**meigo – Solute carrier family 35 member B1 homolog, Drosophila melanogaster**

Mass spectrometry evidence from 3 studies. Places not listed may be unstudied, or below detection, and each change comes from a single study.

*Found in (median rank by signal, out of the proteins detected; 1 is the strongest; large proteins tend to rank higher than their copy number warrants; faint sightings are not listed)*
• male accessory gland [no. 800 of 1500 (1 study)]

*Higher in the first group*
• Drosophila S2R+ cells; Fl(2)d knockdown vs lacZ control knockdown: 3.5-fold (n=4)

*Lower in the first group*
• dissected guts of adult male Drosophila melanogaster; P. entomophila infection (16 h) vs uninfected: 1.7-fold (n=5)
• dissected guts of adult female Drosophila melanogaster; P. entomophila infection (16 h) vs uninfected: 2.5-fold (n=5)